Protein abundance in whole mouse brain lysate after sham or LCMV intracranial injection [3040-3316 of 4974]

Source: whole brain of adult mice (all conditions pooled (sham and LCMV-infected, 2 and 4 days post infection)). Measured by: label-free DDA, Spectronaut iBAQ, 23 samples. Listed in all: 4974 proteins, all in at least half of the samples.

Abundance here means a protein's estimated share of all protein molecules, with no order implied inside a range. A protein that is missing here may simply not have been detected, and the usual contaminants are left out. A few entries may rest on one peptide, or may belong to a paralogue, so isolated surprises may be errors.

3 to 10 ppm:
symbol	name
0610012G03Rik	RIKEN cDNA 0610012G03 gene
1700009N14Rik	GTP-binding nuclear protein Ran
6330403K07Rik	RIKEN cDNA 6330403K07 gene
Abcf3	ATP-binding cassette sub-family F member 3
Ablim3	Actin-binding LIM protein 3
Acsl6	Long-chain-fatty-acid--CoA ligase 6
Acy3	N-acyl-aromatic-L-amino acid amidohydrolase (carboxylate-forming)
Aif1	Allograft inflammatory factor 1
Akap10	A-kinase anchor protein 10, mitochondrial
Alg5	Dolichyl-phosphate beta-glucosyltransferase
Amacr	Alpha-methylacyl-CoA racemase
Ankrd13d	Ankyrin repeat domain-containing protein 13D
Anks1b	Ankyrin repeat and sterile alpha motif domain-containing protein 1B
Ano10	Anoctamin-10
Apba1	Amyloid-beta A4 precursor protein-binding family A member 1
Arfip1	Arfaptin-1
Arhgef11	Rho guanine nucleotide exchange factor (GEF) 11
Arl5a	ADP-ribosylation factor-like protein 5A
Arvcf	Splicing regulator ARVCF
B630019K06Rik	RIKEN cDNA B630019K06 gene
Bcap29	B-cell receptor-associated protein 29
Bckdk	Branched-chain alpha-ketoacid dehydrogenase kinase
Bclaf1	Bcl-2-associated transcription factor 1
Becn1	Beclin-1
Bpnt2	Golgi-resident adenosine 3',5'-bisphosphate 3'-phosphatase
Brcc3	Lys-63-specific deubiquitinase BRCC36
C2cd4c	C2 calcium-dependent domain-containing protein 4C
C2cd5	C2 domain-containing protein 5
C3	Complement C3
Camsap3	Calmodulin-regulated spectrin-associated protein 3
Capg	Macrophage-capping protein
Cars2	Probable cysteine--tRNA ligase, mitochondrial
Cbarp	Voltage-dependent calcium channel beta subunit-associated regulatory protein
Cc2d1a	Coiled-coil and C2 domain-containing protein 1A
Ccdc25	Coiled-coil domain-containing protein 25
Cd34	Hematopoietic progenitor cell antigen CD34
Cdh4	Cadherin-4
Cdk5rap3	CDK5 regulatory subunit-associated protein 3
Cdkl5	Cyclin-dependent kinase-like 5
Chchd4	Mitochondrial intermembrane space import and assembly protein 40
Chpt1	Cholinephosphotransferase 1
Cldn10	Claudin-10
Clec16a	Protein CLEC16A
Cnnm1	Metal transporter CNNM1
Cnot1	CCR4-NOT transcription complex subunit 1
Cnpy3	Protein canopy homolog 3
Col4a1	Collagen alpha-1(IV) chain
Col4a2	Collagen alpha-2(IV) chain
Commd10	COMM domain-containing protein 10
Commd5	COMM domain-containing protein 5
Cox14	Cytochrome c oxidase assembly protein COX14
Crot	Peroxisomal carnitine O-octanoyltransferase
Cspg4	Chondroitin sulfate proteoglycan 4
Ctnna3	Catenin alpha-3
Ctsf	Cathepsin F
Ctsz	Cathepsin Z
Cyth3	Cytohesin-3
Dag1	Dystroglycan 1
Dbndd2	Dysbindin domain-containing protein 2
Degs1	Sphingolipid delta(4)-desaturase DES1
Dhrs13	Dehydrogenase/reductase SDR family member 13
Dkc1	H/ACA ribonucleoprotein complex subunit DKC1
Dmac1	Distal membrane-arm assembly complex protein 1
Dnajb14	DnaJ homolog subfamily B member 14
Dner	Delta and Notch-like epidermal growth factor-related receptor
Dock1	Dedicator of cytokinesis protein 1
Dpp8	Dipeptidyl peptidase 8
Dpp9	Dipeptidyl peptidase 9
Dpy19l1	Protein C-mannosyl-transferase DPY19L1
Dtd2	D-aminoacyl-tRNA deacylase 2
Dusp28	Dual specificity phosphatase 28
Edc4	Enhancer of mRNA-decapping protein 4
Eif2a	Eukaryotic translation initiation factor 2A
Eif2b1	Translation initiation factor eIF2B subunit alpha
Enpep	Glutamyl aminopeptidase
Enpp2	Autotaxin
Enpp5	Ectonucleotide pyrophosphatase/phosphodiesterase family member 5
Eps8l2	Epidermal growth factor receptor kinase substrate 8-like protein 2
Exoc6b	Exocyst complex component 6B
Fads2	Acyl-CoA 6-desaturase
Fam234b	Protein FAM234B
Fbxl20	F-box/LRR-repeat protein 20
Flii	Protein flightless-1 homolog
Fmc1	Protein FMC1 homolog
Gabarap	Gamma-aminobutyric acid receptor-associated protein
Get1	Guided entry of tail-anchored proteins factor 1
Gfpt1	Glutamine--fructose-6-phosphate aminotransferase [isomerizing] 1
Glrx2	Glutaredoxin-2, mitochondrial
Gm5478	Predicted pseudogene 5478
Gns	N-acetylglucosamine-6-sulfatase
Golph3	Golgi phosphoprotein 3
Gpcpd1	Glycerophosphocholine phosphodiesterase GPCPD1
Gprasp2	G-protein coupled receptor-associated sorting protein 2
Gprin3	G protein-regulated inducer of neurite outgrowth 3
Grin2a	Glutamate receptor ionotropic, NMDA 2A
Hdhd5	Haloacid dehalogenase-like hydrolase domain-containing 5
Hypk	Huntingtin-interacting protein K
Ilkap	Integrin-linked kinase-associated serine/threonine phosphatase 2C
Inpp5f	Phosphatidylinositide phosphatase SAC2
Iqgap1	Ras GTPase-activating-like protein IQGAP1
Itgb8	Integrin beta-8
Kcna4	Potassium voltage-gated channel subfamily A member 4
Kdsr	3-ketodihydrosphingosine reductase
Kif5a	Kinesin heavy chain isoform 5A
Kifap3	Kinesin-associated protein 3
Krt8	Keratin, type II cytoskeletal 8
Ksr1	Kinase suppressor of Ras 1
Lars2	Probable leucine--tRNA ligase, mitochondrial
Ldah	Lipid droplet-associated hydrolase
Lhfpl4	LHFPL tetraspan subfamily member 4 protein
Lhpp	Phospholysine phosphohistidine inorganic pyrophosphate phosphatase
Limk1	LIM domain kinase 1
Lpcat1	Lysophosphatidylcholine acyltransferase 1
Lyn	Tyrosine-protein kinase Lyn
Lyz1	Lysozyme C-1
Mars2	Methionine--tRNA ligase, mitochondrial
Mast1	Microtubule-associated serine/threonine-protein kinase 1
Mb21d2	Protein MB21D2
Metap1	Methionine aminopeptidase 1
Mfsd6	Major facilitator superfamily domain-containing protein 6
Mon2	Protein MON2 homolog
Mrpl1	Large ribosomal subunit protein uL1m
Mrpl10	Large ribosomal subunit protein uL10m
Mrpl19	Large ribosomal subunit protein bL19m
Mrpl30	Large ribosomal subunit protein uL30m
Mrpl38	Large ribosomal subunit protein mL38
Mrpl45	Large ribosomal subunit protein mL45
Mrpl50	Large ribosomal subunit protein mL50
Mrps15	Small ribosomal subunit protein uS15m
Mrps2	Small ribosomal subunit protein uS2m
Mrps24	Small ribosomal subunit protein uS3m
Mrps28	Small ribosomal subunit protein bS1m
Mtmr6	Phosphatidylinositol-3,5-bisphosphate 3-phosphatase MTMR6
Mtres1	Mitochondrial transcription rescue factor 1
Mvb12b	Multivesicular body subunit 12B
Myo1c	Unconventional myosin-Ic
Naa25	N-alpha-acetyltransferase 25, NatB auxiliary subunit
Ncbp1	Nuclear cap-binding protein subunit 1
Nde1	Nuclear distribution protein nudE homolog 1
Nhlrc2	NHL repeat-containing protein 2
Nkiras1	NF-kappa-B inhibitor-interacting Ras-like protein 1
Nlrx1	NLR family member X1
Nt5c1a	Cytosolic 5'-nucleotidase 1A
Numa1	Nuclear mitotic apparatus protein 1
Nup35	Nucleoporin NUP35
Nup43	Nucleoporin Nup43
Nup58	Nucleoporin p58/p45
Osbp2	Oxysterol-binding protein 2
Osbpl10	Oxysterol-binding protein-related protein 10
Osgep	Probable tRNA N6-adenosine threonylcarbamoyltransferase
Oxnad1	Oxidoreductase NAD-binding domain-containing protein 1
P2ry12	P2Y purinoceptor 12
Paqr4	Progestin and adipoQ receptor family member 4
Parp1	Poly [ADP-ribose] polymerase
Pcna	Proliferating cell nuclear antigen
Pcsk2	Neuroendocrine convertase 2
Pdcl	Phosducin-like protein
Pdlim1	PDZ and LIM domain protein 1
Pdlim4	PDZ and LIM domain protein 4
Pik3ca	Phosphatidylinositol 4,5-bisphosphate 3-kinase catalytic subunit alpha isoform
Pla2g15	Lysosomal phospholipase A and acyltransferase
Plcb3	1-phosphatidylinositol 4,5-bisphosphate phosphodiesterase beta-3
Plekha6	Pleckstrin homology domain-containing family A member 6
Plekhb2	Pleckstrin homology domain-containing family B member 2
Plekhd1	Pleckstrin homology domain-containing family D member 1
Plpp1	Phospholipid phosphatase 1
Plppr2	Phospholipid phosphatase-related protein type 2
Plscr3	Phospholipid scramblase 3
Pnpla8	Calcium-independent phospholipase A2-gamma
Polr2l	DNA-directed RNA polymerases I, II, and III subunit RPABC5
Ppcdc	Phosphopantothenoylcysteine decarboxylase
Ppcs	Phosphopantothenate--cysteine ligase
Ppp4r4	Serine/threonine-protein phosphatase 4 regulatory subunit 4
Prkag1	5'-AMP-activated protein kinase subunit gamma-1
Prkg1	cGMP-dependent protein kinase 1
Prpf6	Pre-mRNA-processing factor 6
Prr7	Proline-rich protein 7
Psd2	PH and SEC7 domain-containing protein 2
Psd3	PH and SEC7 domain-containing protein 3
Ptpn1	Tyrosine-protein phosphatase non-receptor type 1
Ptpn2	Tyrosine-protein phosphatase non-receptor type 2
Rabgap1l	Rab GTPase-activating protein 1-like
Rad21	Double-strand-break repair protein rad21 homolog
Ralgapa1	Ral GTPase-activating protein subunit alpha-1
Rasa1	RAS p21 protein activator 1
Rasgrp2	RAS guanyl-releasing protein 2
Rftn1	Raftlin
Rhbdd2	Rhomboid domain-containing protein 2
Rmc1	Regulator of MON1-CCZ1 complex
Rmnd5a	E3 ubiquitin-protein ligase RMND5A
Rnf181	E3 ubiquitin-protein ligase RNF181
S100a5	Protein S100-A5
S100a9	Protein S100-A9
S1pr5	Sphingosine 1-phosphate receptor 5
Sars2	Serine--tRNA ligase, mitochondrial
Scd2	Stearoyl-CoA desaturase 2
Scn1a	Sodium channel protein type 1 subunit alpha
Sdc4	Syndecan-4
Sdf2l1	Stromal cell-derived factor 2-like protein 1
Sec24a	Protein transport protein Sec24A
Sec61a1	Protein transport protein Sec61 subunit alpha isoform 1
Sec63	Translocation protein SEC63 homolog
Sema4a	Semaphorin-4A
Sephs2	Selenide, water dikinase 2
Sestd1	SEC14 domain and spectrin repeat-containing protein 1
Sf3b4	Splicing factor 3B subunit 4
Shoc2	Leucine-rich repeat protein SHOC-2
Sigmar1	Sigma non-opioid intracellular receptor 1
Skic3	Superkiller complex protein 3
Slc22a23	Solute carrier family 22 member 23
Slc25a32	Solute carrier family 25 member 32
Slc35g2	Solute carrier family 35 member G2
Slc4a3	Anion exchange protein 3
Slc4a8	Electroneutral sodium bicarbonate exchanger 1
Slitrk5	SLIT and NTRK-like protein 5
Smarca5	SWI/SNF-related matrix-associated actin-dependent regulator of chromatin subfamily A member 5
Smarcd1	SWI/SNF-related matrix-associated actin-dependent regulator of chromatin subfamily D member 1
Smc1a	Structural maintenance of chromosomes protein 1A
Smcr8	Guanine nucleotide exchange protein SMCR8
Smpd1	Sphingomyelin phosphodiesterase
Smpd2	Sphingomyelin phosphodiesterase 2
Smpdl3a	Cyclic GMP-AMP phosphodiesterase SMPDL3A
Sntb1	Beta-1-syntrophin
Snx9	Sorting nexin-9
Sorcs2	VPS10 domain-containing receptor SorCS2
Spred1	Sprouty-related, EVH1 domain-containing protein 1
Srcin1	SRC kinase signaling inhibitor 1
Stat5b	Signal transducer and activator of transcription 5B
Strbp	Spermatid perinuclear RNA-binding protein
Svop	Synaptic vesicle 2-related protein
Syne1	Nesprin-1
Synm	Synemin
Syt5	Synaptotagmin-5
Tacc1	Transforming acidic coiled-coil-containing protein 1
Tanc2	Protein TANC2
Tbk1	Serine/threonine-protein kinase TBK1
Tbl1xr1	F-box-like/WD repeat-containing protein TBL1XR1
Thoc3	THO complex subunit 3
Timm10b	Mitochondrial import inner membrane translocase subunit Tim10 B
Timmdc1	Complex I assembly factor TIMMDC1, mitochondrial
Tlcd3b	Ceramide synthase
Tmed5	Transmembrane emp24 domain-containing protein 5
Tmem222	Transmembrane protein 222
Tmem230	Transmembrane protein 230
Tmem263	Transmembrane protein 263
Tmem9	Proton-transporting V-type ATPase complex assembly regulator TMEM9
Tomm6	Mitochondrial import receptor subunit TOM6 homolog
Tor1aip1	Torsin-1A-interacting protein 1
Trappc10	Trafficking protein particle complex subunit 10
Trappc11	Trafficking protein particle complex subunit 11
Trappc8	Trafficking protein particle complex 8
Trpv2	Transient receptor potential cation channel subfamily V member 2
Try10	Trypsin 10
Tsc1	Hamartin
Tsc22d4	TSC22 domain family protein 4
Tspyl4	Testis-specific Y-encoded-like protein 4
Ttc39b	Tetratricopeptide repeat protein 39B
Ttl	Tubulin--tyrosine ligase
Tubg1	Tubulin gamma-1 chain
Ube2b	Ubiquitin-conjugating enzyme E2 B
Ubp1	Upstream-binding protein 1
Ubxn4	UBX domain-containing protein 4
Ufsp2	Ufm1-specific protease 2
Uprt	Uracil phosphoribosyltransferase homolog
Usp10	Ubiquitin carboxyl-terminal hydrolase 10
Usp11	Ubiquitin carboxyl-terminal hydrolase 11
Usp31	Ubiquitin-specific peptidase 31
Vps35l	VPS35 endosomal protein-sorting factor-like
Vps39	Vam6/Vps39-like protein
Wbp11	WW domain-binding protein 11
Wdfy3	WD repeat and FYVE domain-containing protein 3
Wdr5	WD repeat-containing protein 5
Wnk1	Serine/threonine-protein kinase WNK1
Yaf2	YY1-associated factor 2
Zdhhc17	Palmitoyltransferase ZDHHC17
Zfyve1	Zinc finger FYVE domain-containing protein 1
Znf706	Zinc finger protein 706